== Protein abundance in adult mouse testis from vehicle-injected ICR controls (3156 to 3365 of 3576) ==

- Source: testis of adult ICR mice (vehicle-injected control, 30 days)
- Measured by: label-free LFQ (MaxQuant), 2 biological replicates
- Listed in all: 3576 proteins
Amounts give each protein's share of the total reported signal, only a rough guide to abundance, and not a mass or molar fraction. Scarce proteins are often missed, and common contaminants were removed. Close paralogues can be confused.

3156. Susd2  6.4 ppm
3157. Pwwp3a  6.4 ppm, seen in 1 of 2
3158. Kdm1a  6.4 ppm
3159. Pex11a  6.4 ppm
3160. Abhd16a  6.4 ppm
3161. Glipr1l2  6.3 ppm, seen in 1 of 2
3162. Cyp27a1  6.3 ppm
3163. Cds1  6.3 ppm
3164. Cog8  6.3 ppm
3165. Trim47  6.3 ppm
3166. Ckap2  6.3 ppm
3167. Bola1  6.3 ppm, seen in 1 of 2
3168. Inpp5b  6.3 ppm
3169. Srpra  6.3 ppm, seen in 1 of 2
3170. Rbm5  6.3 ppm
3171. Lsm12  6.2 ppm, seen in 1 of 2
3172. Pds5b  6.2 ppm
3173. Vps16  6.2 ppm
3174. Slc25a22  6.2 ppm
3175. Gas2l1  6.2 ppm
3176. Pkn1  6.2 ppm
3177. Cog2  6.1 ppm
3178. Gmds  6.1 ppm
3179. Elp2  6.1 ppm
3180. Rragc/Rragd  6.1 ppm
3181. Zc3h11a  6.1 ppm
3182. Lsg1  6.1 ppm
3183. Trim27  6 ppm
3184. Pwwp3b  6 ppm
3185. Cnpy4  6 ppm, seen in 1 of 2
3186. Znrf4  6 ppm
3187. Ankrd42  6 ppm
3188. Cygb  5.9 ppm
3189. Arfgap1  5.9 ppm
3190. Thnsl2  5.9 ppm
3191. Psmg3  5.9 ppm
3192. Ap1s1  5.8 ppm, seen in 1 of 2
3193. Rabgap1  5.8 ppm
3194. Arl6ip5  5.8 ppm
3195. Cfap418  5.8 ppm, seen in 1 of 2
3196. Stx8  5.8 ppm
3197. Ttc27  5.8 ppm
3198. Sycp1  5.8 ppm
3199. Rbm15  5.8 ppm
3200. Wdr33  5.7 ppm
3201. Maged1  5.7 ppm, seen in 1 of 2
3202. Polr2h  5.7 ppm, seen in 1 of 2
3203. Bax  5.7 ppm, seen in 1 of 2
3204. Cfi  5.7 ppm, seen in 1 of 2
3205. Nqo1  5.7 ppm
3206. Rab13  5.7 ppm, seen in 1 of 2
3207. Lrba  5.7 ppm
3208. Sorbs2  5.7 ppm
3209. Dap3  5.6 ppm
3210. Fbxo3  5.6 ppm
3211. Mttp  5.6 ppm
3212. Gtf2i  5.6 ppm
3213. Arhgef7  5.6 ppm, seen in 1 of 2
3214. Thoc3  5.6 ppm, seen in 1 of 2
3215. Q8VE95 UPF0598 protein C8orf82 homolog  5.6 ppm
3216. Cavin3  5.5 ppm, seen in 1 of 2
3217. Pggt1b  5.5 ppm
3218. Src  5.5 ppm
3219. Cmtr1  5.5 ppm
3220. Tektl1  5.5 ppm
3221. Itpr3  5.5 ppm
3222. Nelfe  5.5 ppm
3223. Gba2  5.4 ppm
3224. Sphk2  5.4 ppm
3225. Galc  5.4 ppm, seen in 1 of 2
3226. Dgat1  5.4 ppm
3227. Dnah2  5.4 ppm
3228. Pes1  5.4 ppm
3229. Dnajb2  5.4 ppm
3230. Igkv13-84  5.4 ppm, seen in 1 of 2
3231. Abraxas2  5.4 ppm
3232. Afdn  5.3 ppm
3233. Top2b  5.3 ppm
3234. Efnb1  5.3 ppm
3235. Pudp  5.3 ppm, seen in 1 of 2
3236. Tbl1xr1/Tbl1x  5.3 ppm
3237. Commd3  5.3 ppm
3238. Tex264  5.3 ppm
3239. Rock1  5.3 ppm
3240. Thoc2  5.3 ppm
3241. Hectd1  5.2 ppm
3242. Parg  5.2 ppm, seen in 1 of 2
3243. Trappc1  5.2 ppm, seen in 1 of 2
3244. Fam170a  5.2 ppm, seen in 1 of 2
3245. Kdm3a  5.2 ppm
3246. Rock2  5.2 ppm
3247. Zcchc8  5.2 ppm, seen in 1 of 2
3248. Acot8  5.2 ppm
3249. Ccdc134  5.2 ppm
3250. Adad2  5.2 ppm
3251. Mien1  5.2 ppm, seen in 1 of 2
3252. Igf2r  5.1 ppm
3253. Lcn2  5.1 ppm
3254. Hsdl1  5.1 ppm, seen in 1 of 2
3255. Otud4  5.1 ppm
3256. Derl1  5.1 ppm, seen in 1 of 2
3257. Actrt3  5.1 ppm
3258. Tmem11  5.1 ppm
3259. Tppp3  5.1 ppm
3260. Nek1  5.1 ppm
3261. Zfp185  5.1 ppm, seen in 1 of 2
3262. Spata31h1  5 ppm, seen in 1 of 2
3263. Colgalt1  5 ppm
3264. Fcgr2/Fcgr3  4.9 ppm
3265. Synj1  4.9 ppm
3266. Kiaa2013  4.9 ppm
3267. Sgpp1  4.9 ppm, seen in 1 of 2
3268. Fnta  4.9 ppm
3269. Nme7  4.9 ppm
3270. Cog6  4.9 ppm, seen in 1 of 2
3271. Sult1a1  4.9 ppm
3272. Lgals3  4.9 ppm, seen in 1 of 2
3273. Wwc2  4.9 ppm
3274. Myo5b/Myo5a  4.9 ppm, seen in 1 of 2
3275. Cdk11b  4.8 ppm, seen in 1 of 2
3276. Ctsc  4.8 ppm
3277. Rhot2  4.8 ppm
3278. Smc1b  4.8 ppm
3279. Pacs2  4.8 ppm
3280. Auh  4.8 ppm
3281. Ttc21a  4.8 ppm
3282. Ifitm3  4.8 ppm
3283. Serping1  4.7 ppm
3284. Rimoc1  4.7 ppm
3285. Prpf31  4.7 ppm, seen in 1 of 2
3286. Mff  4.7 ppm, seen in 1 of 2
3287. Cyp21  4.7 ppm
3288. Mtor  4.7 ppm
3289. Wbp2nl  4.7 ppm
3290. Gatd1  4.7 ppm
3291. Minpp1  4.6 ppm, seen in 1 of 2
3292. Tmem164  4.6 ppm, seen in 1 of 2
3293. Tex21  4.6 ppm
3294. Serpinb9b  4.6 ppm
3295. Crlf3  4.6 ppm
3296. Derl2/Derl3  4.6 ppm, seen in 1 of 2
3297. Cd47  4.6 ppm
3298. Usp39  4.6 ppm, seen in 1 of 2
3299. Naa40  4.6 ppm, seen in 1 of 2
3300. P3h1  4.5 ppm
3301. Nup37  4.5 ppm
3302. Urod  4.5 ppm, seen in 1 of 2
3303. Nudt12  4.5 ppm
3304. Usp8  4.5 ppm
3305. Crk  4.5 ppm, seen in 1 of 2
3306. Bcas3  4.5 ppm
3307. Gtf2e1  4.5 ppm, seen in 1 of 2
3308. Pofut1  4.5 ppm
3309. Meak7  4.5 ppm
3310. Pus7  4.5 ppm
3311. Aifm2  4.5 ppm, seen in 1 of 2
3312. Cpe  4.4 ppm
3313. L3hypdh  4.4 ppm
3314. Rab11fip3  4.4 ppm
3315. Plekho2  4.4 ppm, seen in 1 of 2
3316. Col14a1  4.4 ppm
3317. Enthd1  4.4 ppm, seen in 1 of 2
3318. Pawr  4.4 ppm
3319. Psmb9  4.4 ppm
3320. Tln2  4.3 ppm, seen in 1 of 2
3321. Pelp1  4.3 ppm
3322. Fbxo30  4.3 ppm
3323. Birc6/Mief2  4.3 ppm
3324. Ptchd3  4.3 ppm
3325. Afm  4.3 ppm
3326. Endog  4.3 ppm
3327. Stx17  4.2 ppm, seen in 1 of 2
3328. Mrpl46  4.2 ppm
3329. Gipc3  4.2 ppm
3330. Commd6  4.2 ppm
3331. Dlg1  4.2 ppm, seen in 1 of 2
3332. Igkv12-98  4.2 ppm
3333. Mrps34  4.1 ppm
3334. Vps18  4.1 ppm
3335. Rps6ka3  4.1 ppm
3336. Dpp7  4.1 ppm, seen in 1 of 2
3337. Fbxo22  4 ppm, seen in 1 of 2
3338. Acat3  4 ppm, seen in 1 of 2
3339. Uck1/Uck2  4 ppm
3340. Ppp1r12b  4 ppm
3341. Luc7l  4 ppm
3342. Aplp2  4 ppm
3343. Akt2  4 ppm
3344. Ehbp1  4 ppm
3345. Ensa  3.9 ppm
3346. Ttc5  3.9 ppm, seen in 1 of 2
3347. Xab2  3.9 ppm
3348. Pelo  3.9 ppm, seen in 1 of 2
3349. Cep43  3.9 ppm, seen in 1 of 2
3350. Cbr3  3.9 ppm
3351. Tmem53  3.9 ppm, seen in 1 of 2
3352. Ttc8  3.9 ppm
3353. Camk2g  3.9 ppm, seen in 1 of 2
3354. Lsm14b  3.8 ppm, seen in 1 of 2
3355. Ints3  3.8 ppm
3356. Itgav  3.8 ppm
3357. Triap1  3.8 ppm, seen in 1 of 2
3358. Atxn2  3.8 ppm, seen in 1 of 2
3359. Qrich2  3.8 ppm
3360. Rcn3  3.8 ppm, seen in 1 of 2
3361. Rfc3  3.8 ppm
3362. Q9D7E4 UPF0449 protein C19orf25 homolog  3.8 ppm
3363. P01671 Ig kappa chain V-III region PC 7175  3.7 ppm, seen in 1 of 2
3364. Atg5  3.7 ppm
3365. Tex10  3.7 ppm